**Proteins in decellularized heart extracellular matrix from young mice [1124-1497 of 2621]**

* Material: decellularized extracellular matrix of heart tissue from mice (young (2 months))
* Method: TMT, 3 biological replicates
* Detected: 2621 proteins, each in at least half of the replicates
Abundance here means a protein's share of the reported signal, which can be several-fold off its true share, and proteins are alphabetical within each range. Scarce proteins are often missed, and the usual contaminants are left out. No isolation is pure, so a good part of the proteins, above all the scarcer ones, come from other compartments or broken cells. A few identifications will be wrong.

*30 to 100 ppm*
{"symbol": "A2m", "annotated in": "secreted"}
{"symbol": "Ap2a2", "annotated in": "cell membrane and membrane"}
{"symbol": "Appl1", "annotated in": "early endosome membrane and nucleus"}
{"symbol": "Arl6ip5", "annotated in": "endoplasmic reticulum and cell membrane"}
{"symbol": "Bhlha15", "annotated in": "nucleus"}
{"symbol": "Blvra", "annotated in": "cytoplasm and cytosol"}
{"symbol": "Cbr1", "annotated in": "cytoplasm"}
{"symbol": "Cdc42bpb", "annotated in": "cytoplasm and cell membrane"}
{"symbol": "Cnn2", "annotated in": ""}
{"symbol": "Coro1a", "annotated in": "cytoplasm and cytoskeleton"}
{"symbol": "Cox7c", "annotated in": "mitochondrion"}
{"symbol": "Cpne3", "annotated in": "nucleus and cytoplasm"}
{"symbol": "Dglucy", "annotated in": "mitochondrion"}
{"symbol": "Eef1d", "annotated in": "nucleus"}
{"symbol": "Eif3e", "annotated in": "cytoplasm and nucleus"}
{"symbol": "Elavl1", "annotated in": "cytoplasm and nucleus"}
{"symbol": "Eloa", "annotated in": "nucleus"}
{"symbol": "Fblim1", "annotated in": "cell junction and focal adhesion"}
{"symbol": "Fdxr", "annotated in": "mitochondrion"}
{"symbol": "Fmo1", "annotated in": "endoplasmic reticulum"}
{"symbol": "Foxred1", "annotated in": "mitochondrion"}
{"symbol": "Gnao1", "annotated in": "cell membrane and membrane"}
{"symbol": "Gpam", "annotated in": "mitochondrion"}
{"symbol": "Gpd1l", "annotated in": "cytoplasm"}
{"symbol": "Gpsm1", "annotated in": "cytoplasm and cytosol"}
{"symbol": "Gsta1", "annotated in": ""}
{"symbol": "H2bc26", "annotated in": "nucleus and chromosome"}
{"symbol": "H3-5", "annotated in": "nucleus and chromosome"}
{"symbol": "Hsph1", "annotated in": "cytoplasm and nucleus"}
{"symbol": "Ighg1", "annotated in": "secreted"}
{"symbol": "Inppl1", "annotated in": "cytoplasm and cytosol"}
{"symbol": "Ivns1abp", "annotated in": "cytoplasm and cytoskeleton"}
{"symbol": "Mars1", "annotated in": "cytoplasm and cytosol"}
{"symbol": "Mesd", "annotated in": "endoplasmic reticulum"}
{"symbol": "Mlip", "annotated in": "nucleus and pml body"}
{"symbol": "Mrpl20", "annotated in": "mitochondrion"}
{"symbol": "Mrpl4", "annotated in": "mitochondrion"}
{"symbol": "Mrpl47", "annotated in": "mitochondrion"}
{"symbol": "Mrpl53", "annotated in": "mitochondrion"}
{"symbol": "Mrpl9", "annotated in": "mitochondrion"}
{"symbol": "Mrrf", "annotated in": "mitochondrion"}
{"symbol": "Myadm", "annotated in": "membrane"}
{"symbol": "Ndufa1", "annotated in": "mitochondrion"}
{"symbol": "Nnt", "annotated in": "mitochondrion"}
{"symbol": "Palmd", "annotated in": "cytoplasm and cell projection"}
{"symbol": "Phkb", "annotated in": "cell membrane"}
{"symbol": "Pls3", "annotated in": "cytoplasm"}
{"symbol": "Ptpmt1", "annotated in": "mitochondrion"}
{"symbol": "Pxn", "annotated in": "cytoplasm and cytoskeleton"}
{"symbol": "Rab35", "annotated in": "cell membrane and membrane"}
{"symbol": "Raf1", "annotated in": "cytoplasm and cell membrane"}
{"symbol": "Rgs6", "annotated in": "cytoplasm and cytosol"}
{"symbol": "Rock2", "annotated in": "cytoplasm and cell membrane"}
{"symbol": "Sar1b", "annotated in": "endoplasmic reticulum and Golgi"}
{"symbol": "Sh3bgr", "annotated in": ""}
{"symbol": "Sh3bgrl3", "annotated in": "cytoplasm and cytosol"}
{"symbol": "Slc25a10", "annotated in": "mitochondrion"}
{"symbol": "Slc25a51", "annotated in": "mitochondrion"}
{"symbol": "Sorbs3", "annotated in": "cell junction and focal adhesion"}
{"symbol": "Srsf3", "annotated in": "nucleus and cytoplasm"}
{"symbol": "Tars3", "annotated in": "cytoplasm and nucleus"}
{"symbol": "Tefm", "annotated in": "mitochondrion"}
{"symbol": "Tfrc", "annotated in": "cell membrane and melanosome"}
{"symbol": "Ube2v1", "annotated in": "nucleus"}
{"symbol": "Vps35", "annotated in": "cytoplasm and membrane"}
{"symbol": "Wnk1", "annotated in": "cytoplasm and nucleus"}
{"symbol": "Znf22", "annotated in": "nucleus"}

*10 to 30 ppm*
{"gene": "Abcb1a", "annotated in": "cell membrane and apical cell membrane"}
{"gene": "Abcd1", "annotated in": "peroxisome and mitochondrion"}
{"gene": "Abhd16a", "annotated in": "membrane"}
{"gene": "Acp6", "annotated in": "mitochondrion"}
{"gene": "Acsl6", "annotated in": "mitochondrion and peroxisome"}
{"gene": "Actbl2", "annotated in": "cytoplasm and cytoskeleton"}
{"gene": "Actn4", "annotated in": "nucleus and cytoplasm"}
{"gene": "Adcy6", "annotated in": "cell membrane and cell projection"}
{"gene": "Add3", "annotated in": "cytoplasm and cytoskeleton"}
{"gene": "Adh5", "annotated in": "cytoplasm"}
{"gene": "Agfg1", "annotated in": "nucleus and cytoplasmic vesicle"}
{"gene": "Ahsa1", "annotated in": "cytoplasm and cytosol"}
{"gene": "Akap1", "annotated in": "mitochondrion and endoplasmic reticulum"}
{"gene": "Akt1", "annotated in": "cytoplasm and nucleus"}
{"gene": "Alas1", "annotated in": "mitochondrion"}
{"gene": "Aldh1l2", "annotated in": "mitochondrion"}
{"gene": "Aldh5a1", "annotated in": "mitochondrion"}
{"gene": "Alkbh3", "annotated in": "nucleus and cytoplasm"}
{"gene": "Anxa4", "annotated in": "zymogen granule membrane"}
{"gene": "Ap1m1", "annotated in": "Golgi and cytoplasmic vesicle"}
{"gene": "Ap2s1", "annotated in": "cell membrane and membrane"}
{"gene": "Ap3d1", "annotated in": "cytoplasm and Golgi"}
{"gene": "Ap4e1", "annotated in": "Golgi"}
{"gene": "Arf4", "annotated in": "Golgi and membrane"}
{"gene": "Arfgap3", "annotated in": "cytoplasm and Golgi"}
{"gene": "Arhgap1", "annotated in": "cytoplasm"}
{"gene": "Arhgef7", "annotated in": "cell junction and focal adhesion"}
{"gene": "Arl8b", "annotated in": "late endosome membrane and lysosome"}
{"gene": "Arrb2", "annotated in": "cytoplasm and nucleus"}
{"gene": "Atp1a4", "annotated in": "cell membrane"}
{"gene": "Atp8a1", "annotated in": "cytoplasmic vesicle and secretory vesicle"}
{"gene": "Atpaf1", "annotated in": "mitochondrion"}
{"gene": "Bag6", "annotated in": "cytoplasm and cytosol"}
{"gene": "Bcl2l13", "annotated in": "mitochondrion"}
{"gene": "Bub3", "annotated in": "nucleus and chromosome"}
{"gene": "Bzw1", "annotated in": ""}
{"gene": "Camk1", "annotated in": "cytoplasm and nucleus"}
{"gene": "Capn1", "annotated in": "cytoplasm and cell membrane"}
{"gene": "Caprin1", "annotated in": "cytoplasm and cytoplasmic ribonucleoprotein granule"}
{"gene": "Carhsp1", "annotated in": "cytoplasm and p-body"}
{"gene": "Cat", "annotated in": "peroxisome"}
{"gene": "Cavin3", "annotated in": "cytoplasm and cytosol"}
{"gene": "Cc2d1a", "annotated in": "cytoplasm and nucleus"}
{"gene": "Cel", "annotated in": "secreted"}
{"gene": "Celf1", "annotated in": "nucleus and cytoplasm"}
{"gene": "Cep162", "annotated in": "cytoplasm and cytoskeleton"}
{"gene": "Chmp2a", "annotated in": "late endosome membrane and cytoplasm"}
{"gene": "Chmp4b", "annotated in": "cytoplasm and cytosol"}
{"gene": "Chmp5", "annotated in": "cytoplasm and cytosol"}
{"gene": "Chordc1", "annotated in": ""}
{"gene": "Clasp1", "annotated in": "cytoplasm and cytoskeleton"}
{"gene": "Col4a4", "annotated in": "secreted and extracellular space"}
{"gene": "Copb1", "annotated in": "cytoplasm and Golgi"}
{"gene": "Copg2", "annotated in": "cytoplasm and cytosol"}
{"gene": "Cox16", "annotated in": "mitochondrion"}
{"gene": "Cox7a2", "annotated in": "mitochondrion"}
{"gene": "Cpeb2", "annotated in": "cytoplasm"}
{"gene": "Cryz", "annotated in": "cytoplasm"}
{"gene": "Ctnnd1", "annotated in": "cell junction and adherens junction"}
{"gene": "Cyfip1", "annotated in": "cytoplasm and perinuclear region"}
{"gene": "Czib", "annotated in": ""}
{"gene": "Dbnl", "annotated in": "cytoplasm and cytoskeleton"}
{"gene": "Dcakd", "annotated in": ""}
{"gene": "Dctn2", "annotated in": "cytoplasm and cytoskeleton"}
{"gene": "Dctn4", "annotated in": "cytoplasm and cytoskeleton"}
{"gene": "Ddx3y", "annotated in": "cytoplasm and nucleus"}
{"gene": "Dip2a", "annotated in": "cell membrane and mitochondrion"}
{"gene": "Dip2b", "annotated in": "cell projection and dendrite"}
{"gene": "Dnajc3", "annotated in": "endoplasmic reticulum"}
{"gene": "Dock7", "annotated in": "cell projection and axon"}
{"gene": "Dock9", "annotated in": "endomembrane system"}
{"gene": "Dpy30", "annotated in": "nucleus and Golgi"}
{"gene": "Drg2", "annotated in": "nucleus and cytoplasm"}
{"gene": "Dsc2", "annotated in": "cell membrane and cell junction"}
{"gene": "Dync1li1", "annotated in": "cytoplasm and chromosome"}
{"gene": "Echdc2", "annotated in": "mitochondrion"}
{"gene": "Ecsit", "annotated in": "cytoplasm and nucleus"}
{"gene": "Efr3a", "annotated in": "cell membrane and cytoplasm"}
{"gene": "Egfl7", "annotated in": "secreted and extracellular space"}
{"gene": "Eif1", "annotated in": "cytoplasm"}
{"gene": "Eif3b", "annotated in": "cytoplasm and stress granule"}
{"gene": "Eln", "annotated in": "secreted and extracellular space"}
{"gene": "Elob", "annotated in": "nucleus"}
{"gene": "Emc7", "annotated in": "endoplasmic reticulum"}
{"gene": "Endog", "annotated in": "mitochondrion"}
{"gene": "Eno2", "annotated in": "cytoplasm and cell membrane"}
{"gene": "Ephx1", "annotated in": "microsome membrane and endoplasmic reticulum"}
{"gene": "Esd", "annotated in": "cytoplasm and cytoplasmic vesicle"}
{"gene": "Etf1", "annotated in": "cytoplasm"}
{"gene": "Fbln1", "annotated in": "secreted and extracellular space"}
{"gene": "Fech", "annotated in": "mitochondrion"}
{"gene": "Fhod3", "annotated in": "cytoplasm and cytoskeleton"}
{"gene": "Fkbp8", "annotated in": "mitochondrion"}
{"gene": "Fmo5", "annotated in": "microsome membrane and endoplasmic reticulum"}
{"gene": "Fndc3a", "annotated in": "Golgi"}
{"gene": "Ggcx", "annotated in": "endoplasmic reticulum"}
{"gene": "Gls", "annotated in": "mitochondrion and cytoplasm"}
{"gene": "Gmps", "annotated in": "cytoplasm and cytosol"}
{"gene": "Gnas", "annotated in": "cell membrane"}
{"gene": "Gnpat", "annotated in": "peroxisome"}
{"gene": "Gpcpd1", "annotated in": "cytoplasm and cytosol"}
{"gene": "Gpd2", "annotated in": "mitochondrion"}
{"gene": "Gpx1", "annotated in": "cytoplasm and mitochondrion"}
{"gene": "Gpx3", "annotated in": "secreted"}
{"gene": "Grhpr", "annotated in": ""}
{"gene": "Gsto1", "annotated in": "cytoplasm and cytosol"}
{"gene": "Gtf2i", "annotated in": "cytoplasm and nucleus"}
{"gene": "Gtpbp1", "annotated in": "cytoplasm"}
{"gene": "Guk1", "annotated in": "photoreceptor inner segment and cytoplasm"}
{"gene": "H1-5", "annotated in": "nucleus and chromosome"}
{"gene": "Hacd3", "annotated in": "endoplasmic reticulum"}
{"gene": "Hbb-bh1", "annotated in": ""}
{"gene": "Hcfc1", "annotated in": "nucleus and cytoplasm"}
{"gene": "Hdhd5", "annotated in": ""}
{"gene": "Hgs", "annotated in": "cytoplasm and early endosome membrane"}
{"gene": "Hint1", "annotated in": "cytoplasm and nucleus"}
{"gene": "Hnrnpf", "annotated in": "nucleus and nucleoplasm"}
{"gene": "Hprt1", "annotated in": "cytoplasm"}
{"gene": "Hspa1b", "annotated in": "cytoplasm and cytoskeleton"}
{"gene": "Hspa4l", "annotated in": "cytoplasm and nucleus"}
{"gene": "Idh1", "annotated in": "cytoplasm and cytosol"}
{"gene": "Igf2r", "annotated in": "Golgi and endosome membrane"}
{"gene": "Iqgap1", "annotated in": "cell membrane and nucleus"}
{"gene": "Isoc1", "annotated in": ""}
{"gene": "Itpr1", "annotated in": "endoplasmic reticulum and cytoplasmic vesicle"}
{"gene": "Jak1", "annotated in": "endomembrane system"}
{"gene": "Kcnj11", "annotated in": "membrane"}
{"gene": "Kcp", "annotated in": "secreted"}
{"gene": "Kif16b", "annotated in": "cytoplasm and cytoskeleton"}
{"gene": "Kif1c", "annotated in": "cytoplasm and cytoskeleton"}
{"gene": "Klhl41", "annotated in": "cytoplasm and cytoskeleton"}
{"gene": "Kng1", "annotated in": "secreted and extracellular space"}
{"gene": "Ktn1", "annotated in": "endoplasmic reticulum"}
{"gene": "Lactb", "annotated in": "mitochondrion"}
{"gene": "Letm1", "annotated in": "mitochondrion"}
{"gene": "Limch1", "annotated in": "cytoplasm and cytoskeleton"}
{"gene": "Lims1", "annotated in": "cell junction and focal adhesion"}
{"gene": "Lmod3", "annotated in": "cytoplasm and myofibril"}
{"gene": "Loxl1", "annotated in": "secreted and extracellular space"}
{"gene": "Loxl2", "annotated in": "secreted and extracellular space"}
{"gene": "Lpin1", "annotated in": "mitochondrion and cytoplasm"}
{"gene": "Lpp", "annotated in": "nucleus and cytoplasm"}
{"gene": "Lsm12", "annotated in": "cytoplasm"}
{"gene": "Lztfl1", "annotated in": "cytoplasm"}
{"gene": "Maoa", "annotated in": "mitochondrion"}
{"gene": "Map2k3", "annotated in": ""}
{"gene": "Mapk1", "annotated in": "cytoplasm and cytoskeleton"}
{"gene": "Mcpt4", "annotated in": ""}
{"gene": "Mecr", "annotated in": "mitochondrion"}
{"gene": "Megf6", "annotated in": "secreted"}
{"gene": "Memo1", "annotated in": ""}
{"gene": "Mink1", "annotated in": "cytoplasm and postsynaptic density"}
{"gene": "Mpp1", "annotated in": "cell membrane and cell projection"}
{"gene": "Mrc1", "annotated in": "endosome membrane and cell membrane"}
{"gene": "Mrm3", "annotated in": "mitochondrion"}
{"gene": "Mrpl18", "annotated in": "mitochondrion"}
{"gene": "Mrpl30", "annotated in": "mitochondrion"}
{"gene": "Mrpl48", "annotated in": "mitochondrion"}
{"gene": "Mrps15", "annotated in": "mitochondrion"}
{"gene": "Mrto4", "annotated in": "nucleus and nucleolus"}
{"gene": "Mt2", "annotated in": ""}
{"gene": "Mtarc2", "annotated in": "mitochondrion and peroxisome"}
{"gene": "Mtg1", "annotated in": "mitochondrion"}
{"gene": "Mtm1", "annotated in": "cytoplasm and cell membrane"}
{"gene": "Mtres1", "annotated in": "mitochondrion"}
{"gene": "Mtx1", "annotated in": "mitochondrion"}
{"gene": "Myl12b", "annotated in": ""}
{"gene": "Myo6", "annotated in": "Golgi and nucleus"}
{"gene": "Naa50", "annotated in": "cytoplasm and nucleus"}
{"gene": "Naxd", "annotated in": "mitochondrion"}
{"gene": "Nckap1", "annotated in": "cell membrane and cell projection"}
{"gene": "Ndufaf1", "annotated in": "mitochondrion"}
{"gene": "Ndufaf3", "annotated in": "nucleus and mitochondrion"}
{"gene": "Ndufb1", "annotated in": "mitochondrion"}
{"gene": "Ndufv2", "annotated in": "mitochondrion"}
{"gene": "Nedd4l", "annotated in": "cytoplasm and Golgi"}
{"gene": "Nfix", "annotated in": "nucleus"}
{"gene": "Nlrx1", "annotated in": "mitochondrion"}
{"gene": "Nme2", "annotated in": "cytoplasm and cell projection"}
{"gene": "Nmnat3", "annotated in": "mitochondrion"}
{"gene": "Nqo1", "annotated in": "cytoplasm and cytosol"}
{"gene": "Nt5c3a", "annotated in": "cytoplasm"}
{"gene": "Nubpl", "annotated in": "mitochondrion"}
{"gene": "Nudt2", "annotated in": ""}
{"gene": "Paics", "annotated in": ""}
{"gene": "Pdia6", "annotated in": "endoplasmic reticulum and cell membrane"}
{"gene": "Pdpr", "annotated in": "mitochondrion"}
{"gene": "Pet100", "annotated in": "membrane and mitochondrion"}
{"gene": "Pfkfb2", "annotated in": ""}
{"gene": "Pfn2", "annotated in": "cytoplasm and cytoskeleton"}
{"gene": "Phyh", "annotated in": "peroxisome"}
{"gene": "Plin5", "annotated in": "lipid droplet and cytoplasm"}
{"gene": "Plod1", "annotated in": "rough endoplasmic reticulum membrane"}
{"gene": "Plpbp", "annotated in": ""}
{"gene": "Pmm2", "annotated in": "cytoplasm"}
{"gene": "Popdc1", "annotated in": "lateral cell membrane and cell junction"}
{"gene": "Ppih", "annotated in": "nucleus and cytoplasm"}
{"gene": "Ppil1", "annotated in": "nucleus"}
{"gene": "Ppp1r13b", "annotated in": "cytoplasm and nucleus"}
{"gene": "Ppp1r3a", "annotated in": "membrane"}
{"gene": "Ppp2r1a", "annotated in": "cytoplasm and nucleus"}
{"gene": "Pptc7", "annotated in": "mitochondrion"}
{"gene": "Prdx3", "annotated in": "mitochondrion and cytoplasm"}
{"gene": "Prdx6", "annotated in": "cytoplasm and lysosome"}
{"gene": "Prelp", "annotated in": "secreted and extracellular space"}
{"gene": "Prodh", "annotated in": "mitochondrion"}
{"gene": "Prpf19", "annotated in": "nucleus and nucleoplasm"}
{"gene": "Prps1", "annotated in": ""}
{"gene": "Prune1", "annotated in": "cytoplasm and nucleus"}
{"gene": "Psma7", "annotated in": "cytoplasm and nucleus"}
{"gene": "Psmc2", "annotated in": "cytoplasm"}
{"gene": "Psmd11", "annotated in": ""}
{"gene": "Psmd13", "annotated in": ""}
{"gene": "Psmd14", "annotated in": ""}
{"gene": "Psmd4", "annotated in": ""}
{"gene": "Psmd8", "annotated in": ""}
{"gene": "Ptdss1", "annotated in": "endoplasmic reticulum"}
{"gene": "Ptk2", "annotated in": "cell junction and focal adhesion"}
{"gene": "Purb", "annotated in": "nucleus"}
{"gene": "Pycr3", "annotated in": "cytoplasm"}
{"gene": "Rab14", "annotated in": "recycling endosome and early endosome membrane"}
{"gene": "Rab1b", "annotated in": "cytoplasm and membrane"}
{"gene": "Rab6a", "annotated in": "Golgi and cytoplasmic vesicle"}
{"gene": "Rab7a", "annotated in": "cytoplasmic vesicle and phagosome membrane"}
{"gene": "Rab8a", "annotated in": "cell membrane and Golgi"}
{"gene": "Rab8b", "annotated in": "cell membrane and cytoplasmic vesicle"}
{"gene": "Rars2", "annotated in": "mitochondrion"}
{"gene": "Rasip1", "annotated in": "cytoplasm and perinuclear region"}
{"gene": "Rbm39", "annotated in": "nucleus"}
{"gene": "Rbms2", "annotated in": "nucleus"}
{"gene": "Rcc1", "annotated in": "nucleus and chromosome"}
{"gene": "Rdh13", "annotated in": "mitochondrion"}
{"gene": "Rftn1", "annotated in": "cell membrane and cytoplasm"}
{"gene": "Rhot1", "annotated in": "mitochondrion"}
{"gene": "Rnh1", "annotated in": "cytoplasm and nucleus"}
{"gene": "Rpa1", "annotated in": "nucleus and pml body"}
{"gene": "Rpn2", "annotated in": "endoplasmic reticulum"}
{"gene": "Rps28", "annotated in": "cytoplasm and cytosol"}
{"gene": "Rps29", "annotated in": "cytoplasm and cytosol"}
{"gene": "RtcA", "annotated in": "nucleus and nucleoplasm"}
{"gene": "S100a13", "annotated in": "cytoplasm and secreted"}
{"gene": "Sars2", "annotated in": "mitochondrion"}
{"gene": "Scg3", "annotated in": "cytoplasmic vesicle and secretory vesicle"}
{"gene": "Sec16a", "annotated in": "endoplasmic reticulum and Golgi"}
{"gene": "Septin8", "annotated in": "cytoplasm and cytoskeleton"}
{"gene": "Serpina3k", "annotated in": "secreted"}
{"gene": "Sfrp1", "annotated in": "secreted"}
{"gene": "Sgcg", "annotated in": "cell membrane and sarcolemma"}
{"gene": "Sik3", "annotated in": "cytoplasm"}
{"gene": "Sirt4", "annotated in": "mitochondrion"}
{"gene": "Sirt5", "annotated in": "mitochondrion and cytoplasm"}
{"gene": "Slc25a1", "annotated in": "mitochondrion"}
{"gene": "Slc25a29", "annotated in": "mitochondrion"}
{"gene": "Slc2a4", "annotated in": "cell membrane and endomembrane system"}
{"gene": "Smap", "annotated in": ""}
{"gene": "Smap1", "annotated in": "cell membrane"}
{"gene": "Smim12", "annotated in": "membrane"}
{"gene": "Smyd2", "annotated in": "cytoplasm and cytosol"}
{"gene": "Snx3", "annotated in": "early endosome and cytoplasmic vesicle"}
{"gene": "Srrm2", "annotated in": "nucleus"}
{"gene": "Srsf6", "annotated in": "nucleus"}
{"gene": "Stat3", "annotated in": "cytoplasm and nucleus"}
{"gene": "Stat5b", "annotated in": "cytoplasm and nucleus"}
{"gene": "Stk38", "annotated in": "nucleus and cytoplasm"}
{"gene": "Stk39", "annotated in": "cytoplasm and nucleus"}
{"gene": "Stt3b", "annotated in": "endoplasmic reticulum"}
{"gene": "Stx7", "annotated in": "early endosome membrane"}
{"gene": "Stxbp3", "annotated in": "cytoplasm and cytosol"}
{"gene": "Sun2", "annotated in": "nucleus and endosome membrane"}
{"gene": "Supv3l1", "annotated in": "nucleus and mitochondrion"}
{"gene": "Tagln", "annotated in": "cytoplasm"}
{"gene": "Tagln2", "annotated in": ""}
{"gene": "Tars1", "annotated in": "cytoplasm"}
{"gene": "Tax1bp3", "annotated in": "cytoplasm and nucleus"}
{"gene": "Tbrg4", "annotated in": "mitochondrion"}
{"gene": "TCAIM", "annotated in": "mitochondrion"}
{"gene": "Tecrl", "annotated in": "membrane and endoplasmic reticulum"}
{"gene": "Tfeb", "annotated in": "nucleus and cytoplasm"}
{"gene": "Timm29", "annotated in": "mitochondrion"}
{"gene": "Timm44", "annotated in": "mitochondrion"}
{"gene": "Timm8a1", "annotated in": "mitochondrion"}
{"gene": "Timmdc1", "annotated in": "mitochondrion"}
{"gene": "Tmco1", "annotated in": "endoplasmic reticulum and Golgi"}
{"gene": "Tmx1", "annotated in": "endoplasmic reticulum and mitochondrion"}
{"gene": "Tnip1", "annotated in": "cytoplasm and nucleus"}
{"gene": "Tollip", "annotated in": "cytoplasm and endosome"}
{"gene": "Tomm22", "annotated in": "mitochondrion"}
{"gene": "Top1", "annotated in": "nucleus and nucleolus"}
{"gene": "Tubb2a", "annotated in": "cytoplasm and cytoskeleton"}
{"gene": "Tubb6", "annotated in": "cytoplasm and cytoskeleton"}
{"gene": "Twf2", "annotated in": "cytoplasm and cytoskeleton"}
{"gene": "Uap1", "annotated in": "cytoplasm and cytosol"}
{"gene": "Ubap2l", "annotated in": "nucleus and chromosome"}
{"gene": "Ube2v2", "annotated in": ""}
{"gene": "Ubqln4", "annotated in": "nucleus and cytoplasm"}
{"gene": "Ufm1", "annotated in": "nucleus and cytoplasm"}
{"gene": "Uqcrb", "annotated in": "mitochondrion"}
{"gene": "Usp14", "annotated in": "cytoplasm and cell membrane"}
{"gene": "Vapb", "annotated in": "endoplasmic reticulum"}
{"gene": "Vars1", "annotated in": ""}
{"gene": "Vbp1", "annotated in": "cytoplasm and nucleus"}
{"gene": "Vldlr", "annotated in": "membrane and clathrin-coated pit"}
{"gene": "Vps29", "annotated in": "cytoplasm and membrane"}
{"gene": "Vwa1", "annotated in": "secreted and extracellular space"}
{"gene": "Wbp11", "annotated in": "nucleus and cytoplasm"}
{"gene": "Wdr37", "annotated in": "cytoplasm and nucleus"}
{"gene": "Wnk2", "annotated in": "cytoplasm and cell membrane"}